Mus musculus Ehmt1 (Histone-lysine N-methyltransferase EHMT1)

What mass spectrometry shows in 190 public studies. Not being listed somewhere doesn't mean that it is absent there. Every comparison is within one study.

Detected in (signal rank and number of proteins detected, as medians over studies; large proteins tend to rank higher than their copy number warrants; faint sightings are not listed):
  J774A.1 cells (Mus musculus with Mycobacterium smegmatis)	#84 of 430 (1 study)
  MH22a cells	#820 of 6300 (1 study)
  anterior presomitic mesoderm	#1100 of 7500 (1 study)
  somites	#1100 of 7500 (1 study)
  posterior presomitic mesoderm	#1200 of 7400 (1 study)
  colon epithelium (Mus musculus with Citrobacter rodentium)	#1100 of 6300 (1 study)
  embryo head	#1200 of 7400 (1 study)
  neocortex	#1100 of 5100 (1 study)
  blood progenitor cells	#1400 of 8300 (1 study)
  cortical neurons (Mus musculus with West Nile virus)	#1300 of 4800 (1 study)
  head	#1500 of 5800 (1 study)
  spermatocytes	#1700 of 7000 (1 study)
  retinal progenitor cells	#1400 of 4700 (1 study)
  fetal liver HSPCs	#1300 of 3800 (1 study)
  J774A.1 cells	#1300 of 3200 (2 studies, 60 to 2400)
  embryo	#1700 of 5700 (1 study)
  B16-F10 cells	#2000 of 7400 (1 study)
  ML-1 cells	#1900 of 7000 (1 study)
  large intestine	#2100 of 7300 (1 study)
  spermatogonia	#2100 of 7300 (1 study)
  lymph node T cells	#2100 of 7000 (1 study)
  E0771 cells	#2000 of 6000 (1 study)
  Th2 cells	#2200 of 7200 (2 studies, 2100 to 2300)
  Neuro-2a cells	#2200 of 6900 (3 studies, 2100 to 2300)
  mIMCD-3 cells	#1900 of 5100 (2 studies, 1900 to 2000)
  colon epithelial cells	#2300 of 6800 (3 studies, 2100 to 2600)
  KP-1 cells	#1700 of 3600 (1 study)
  NSC-34 cells	#2200 of 6300 (1 study)
  N9 microglia	#2300 of 6300 (1 study)
  stomach	#2500 of 7100 (1 study)
  intestinal organoids	#2000 of 4600 (1 study)
  small intestine	#2100 of 5200 (1 study)
  GT1-7 cells	#1900 of 4200 (1 study)
  bone marrow pro/pre-B cells	#2000 of 4200 (1 study)
  activated splenocytes	#2200 of 5000 (1 study)
  B cells	#2600 of 6800 (2 studies, 1900 to 3300)
  thymus	#2800 of 7900 (2 studies, 1700 to 3900)
  cardiac outflow tract	#2500 of 6200 (1 study)
  T cells	#2700 of 6800 (2 studies, 1800 to 3500)
  pancreatic epithelial cells	#2400 of 5400 (1 study)
  lung tumor	#2200 of 4400 (1 study)
  Th17 cells	#2600 of 6000 (1 study)
  cortical neurons	#2500 of 5800 (4 studies, 1200 to 3800)
  spinal cord neural stem cells	#2500 of 5400 (1 study)
  lung fibroblasts	#2800 of 7100 (1 study)
  neural stem cells	#2200 of 4000 (3 studies, 1400 to 2300)
  bone marrow-derived macrophages	#3000 of 7800 (3 studies, 2600 to 4200)
  preCFU-E bone marrow progenitors	#2300 of 4400 (1 study)
  preMegE bone marrow progenitors	#2200 of 4200 (1 study)
  MutuDC cells	#2800 of 6400 (1 study)
  bone marrow inflammatory monocytes	#2800 of 6700 (1 study)
  IMG microglial cells	#3100 of 7700 (2 studies, 2600 to 3500)
  Hoxb8 progenitor cells	#2400 of 4800 (1 study)
  kidney medullary cells	#2300 of 4200 (1 study)
  fibroblasts	#2900 of 6400 (2 studies, 2500 to 3300)
  embryonic stem cells	#2600 of 5200 (19 studies, middle half 2300 to 3100)
  pluripotent stem cells	#3100 of 7000 (1 study)
  leukemia stem cells	#2900 of 6100 (2 studies, 2200 to 3500)
  primary myoblasts	#2600 of 5000 (2 studies, 2500 to 2700)
  Ba/F3 cells	#2700 of 5300 (2 studies, 2500 to 2900)
  pre-B cells	#2100 of 3100 (1 study)
  NIH-3T3 cells	#3100 of 6800 (3 studies, 2200 to 4300)
  bone marrow	#3300 of 7600 (2 studies, 1400 to 5100)
  naive CD4+ T cells	#2500 of 4500 (1 study)
  CD4+ T cells	#3200 of 7100 (7 studies, 2600 to 4000)
  activated CD4+ T cells	#2600 of 4600 (2 studies)
  gonadal adipose tissue	#3000 of 6400 (1 study)
  KPK cells	#2300 of 3700 (1 study)
  cortical GFP-negative cells	#2600 of 4700 (1 study)
  CGR8 cells	#3000 of 6000 (1 study)
  bone marrow monocytes	#2600 of 4200 (1 study)
  spleen B cells	#3100 of 5900 (2 studies, 2800 to 3300)
  testis	#3800 of 8900 (2 studies, 2700 to 4800)
  MEF cells	#2900 of 5100 (1 study)
  cortical astrocytes	#3300 of 6500 (1 study)
  activated B cells	#3700 of 7800 (2 studies, 3500 to 3800)
  subcutaneous white adipose tissue	#3300 of 6100 (1 study)
  AML cells	#3100 of 5600 (1 study)
  cytotoxic T cells	#3400 of 6600 (5 studies, 3100 to 3900)
  inhibitory forebrain neurons	#2600 of 3800 (1 study)
  embryonic cerebral cortex	#3300 of 6200 (2 studies, 2500 to 4100)
  BV-2 cells	#3400 of 6200 (3 studies, 2600 to 5100)
  spleen	#3500 of 6600 (3 studies, 2700 to 4900)
  RAW264.7 cells	#3400 of 6200 (1 study)
  ovary	#3800 of 7900 (1 study)
  neuroblastoma tumor	#3900 of 8200 (2 studies, 3400 to 4500)
  BMA3.1A7 cells	#3200 of 5500 (1 study)
  immortalized bone marrow-derived macrophages	#3400 of 5700 (2 studies, 3300 to 3400)
  hematopoietic progenitor cells	#3600 of 6600 (1 study)
  gastruloids	#3200 of 5000 (1 study)
  iKras PDAC cells	#3200 of 5100 (1 study)
  CD8+ T cells	#3800 of 6800 (9 studies, middle half 3100 to 3800)
  embryonic fibroblasts	#3900 of 6900 (9 studies, middle half 3600 to 4400)
  spinal cord macrophages	#4300 of 8400 (1 study)
  hepatoma cells	#4500 of 8600 (1 study)
  retina	#4200 of 7300 (3 studies, 3100 to 4200)
  liver	#4000 of 6500 (3 studies, 1600 to 7000)
  liver sinusoidal endothelial cells	#4000 of 6500 (1 study)
  microglia	#4300 of 7200 (4 studies, 3800 to 5300)
  lung adenocarcinoma cells	#3800 of 5500 (1 study)
  muscle stem cells	#4400 of 6900 (1 study)
  pancreatic cancer cells	#4500 of 7100 (1 study)
  intestinal epithelial cells	#4500 of 7300 (1 study)
  mast cells	#4300 of 6600 (1 study)
  hippocampal neurons	#4800 of 8000 (1 study)
  brain	#4700 of 7500 (3 studies, 3100 to 6300)
  glomeruli	#5600 of 9700 (1 study)
  hippocampus	#5300 of 8400 (1 study)
  colon	#5600 of 9400 (2 studies)
  lung	#5500 of 8800 (4 studies, 2000 to 6100)
  kidney glomerulus	#5700 of 8800 (1 study)
  kidney	#5500 of 8200 (3 studies, 3100 to 7000)
  primary neurons	#6300 of 9200 (1 study)

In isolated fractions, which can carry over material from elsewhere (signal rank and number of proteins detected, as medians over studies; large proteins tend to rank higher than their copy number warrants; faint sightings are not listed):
  embryonic stem cells, mitotic chromosomes	#460 of 3100 (1 study)
  forebrain excitatory neurons, nucleus	#400 of 2100 (1 study)
  early differentiated embryonic stem cells, chromatin	#600 of 4200 (1 study)
  pluripotent stem cells, chromatin	#770 of 5600 (1 study)
  epiblast stem cells, chromatin	#700 of 4000 (1 study)
  embryonic stem cells, chromatin	#660 of 3500 (5 studies, 570 to 960)
  embryonic stem cells, nucleus	#1000 of 4900 (2 studies, 300 to 1700)
  C2C12 cells, nucleus	#1700 of 5800 (1 study)

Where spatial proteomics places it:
  nucleus, including nuclear pore complex	cortical neurons

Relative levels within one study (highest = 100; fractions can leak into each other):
  bone marrow 100, lung 71, gonadal adipose tissue 66, kidney 65, down to brain 35
  paw skin 100, dorsal root ganglion 8, dorsal spinal cord 4
  fractions of neural stem cells: nucleus 100, whole 29, cytosol 3

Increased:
  anti-CD40 + IL-4 (40 h) vs naive — B cells purified from lymph nodes of adult C57BL/6 mice — 1.9-fold (n=3)
  anti-IgM (40 h) vs naive — B cells purified from lymph nodes of adult C57BL/6 mice — 1.8-fold (n=3)
  anti-IgM + anti-CD40 (40 h) vs naive — B cells purified from lymph nodes of adult C57BL/6 mice — 1.7-fold (n=3)
  anti-IgM + anti-CD40 + IL-4 (40 h) vs naive — B cells purified from lymph nodes of adult C57BL/6 mice — 1.9-fold (n=3)
  anti-IgM + IL-4 (40 h) vs naive — B cells purified from lymph nodes of adult C57BL/6 mice — 2-fold (n=3)
  wild-type C. rodentium-attached cells (6 dpi) vs uninfected — EpCAM+ colonic epithelial cells sorted from distal colon of C57BL/6 mice — 1.3-fold (n=3)
  CRM12 C. rodentium-attached cells (6 dpi) vs uninfected — EpCAM+ colonic epithelial cells sorted from distal colon of C57BL/6 mice — 1.4-fold (n=3)
  CYLD-deficient vs wild-type, day 4 of reprogramming — mouse embryonic fibroblasts and early iPSC colonies during reprogramming with Yamanaka factors — 1.8-fold (n=3)
  48 h of epiblast-like cell induction vs untreated — mouse embryonic stem cells (E14TG2a) differentiated towards epiblast-like cells — 1.6-fold (n=4)
  72 h of epiblast-like cell induction vs untreated — mouse embryonic stem cells (E14TG2a) differentiated towards epiblast-like cells — 1.6-fold (n=4)
  epiblast-like cells (48 h differentiation) vs naive embryonic stem cells, both wild type — epiblast-like cells differentiated for 48 h from mouse J1 embryonic stem cells vs naive mouse J1 embryonic stem cells cultured in 2i/LIF — 1.6-fold (n=3)
  wild-type Citrobacter rodentium infection vs uninfected — intestinal epithelial cells isolated from the colon of mice — 1.6-fold (n=2)
  Pkp2 conditional knockout vs control — right ventricle of mice — 1.3-fold (n=5)
  spared nerve injury vs sham surgery, 14 days after — sciatic nerve of 4-week-old female mice — 1.6-fold (n=5)
  early diplotene vs late pachytene spermatocytes — sorted male germ cells from mouse testis — 4-fold (n=3)

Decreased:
  Compound 27 Elovl1 inhibitor (7 days) vs vehicle — membrane fraction of bone marrow cells from INR leukemic mice co-cultured with bone marrow endothelial cells — 3-fold (n=3)
  4 weeks vs 1 week of age — brain of C57BL/6J mice — 3.7-fold (n=9)
  C. rodentium-attached vs non-attached cells, wild-type infection at 6 dpi — EpCAM+ colonic epithelial cells sorted from distal colon of C57BL/6 mice — 1.4-fold (n=3)
  differentiated enterocyte-like state (Wnt inhibition with IWP-2) vs crypt-like state (Wnt stimulation with CHIR99021) — mini-gut organoids grown from mouse Lgr5+ intestinal stem cells in Matrigel — 4.1-fold (n=3)
  differentiated (Wnt inhibition, IWP-2) vs crypt-like (Wnt stimulation, CHIR99021) — mini-gut organoids grown in Matrigel from mouse Lgr5+ intestinal stem cells — 4-fold (n=3)
  4 weeks vs 1 week of age — kidney of C57BL/6J mice — 3.2-fold (n=10)
  IgE, IL-4 and IL-33 vs untreated — cultured primary mouse mast cells — 1.7-fold (n=4)
  APP NL-G-F knock-in vs wild type, 12 months old — CD11b-positive microglia isolated from cerebrum of mice — 2.2-fold (n=3)
  postnatal day 5 vs day 2 — oocytes isolated from mouse ovaries — 2.7-fold (n=6)
  zygotene vs leptotene spermatocytes — sorted male germ cells from mouse testis — 4.5-fold (n=3)
  cold (5 °C) vs thermoneutral (30 °C), 3 weeks — subcutaneous white adipose tissue of male C57BL/6J mice — 1.9-fold (n=5)

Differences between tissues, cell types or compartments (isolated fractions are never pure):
  CD11b-high vs CD11b-low precursors, both from control mice — Mus musculus bone marrow monocytes — 1.7-fold lower (n=4)
  BFP-positive vs reporter-negative cells — FACS-sorted cells from mouse embryonic stem cell-derived gastruloids — 2.1-fold lower (n=3)
  RFP-positive vs reporter-negative cells — FACS-sorted cells from mouse embryonic stem cell-derived gastruloids — 1.5-fold lower (n=3)
  nucleus vs whole cell input — mouse neural stem cells — 3.5-fold higher (n=4)
  nucleus vs cytosol — mouse neural stem cells — 30-fold higher (n=4)

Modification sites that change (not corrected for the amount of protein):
  S381 phosphorylation (Q5DW34): Ybx1 shRNA knockdown vs non-targeting shRNA — mouse Ba/F3 pro-B cells expressing JAK2 V617F — 2.5-fold lower (n=4)
  S481 phosphorylation (UID72776): 0.1 Gy X-rays vs unirradiated, 24 h after irradiation — mouse IB10 embryonic stem cells — 2.3-fold higher (n=6)
  T671 phosphorylation (Q5DW34): Ybx1 shRNA knockdown vs non-targeting shRNA — mouse Ba/F3 pro-B cells expressing JAK2 V617F — quantified only in shNT control (n=4)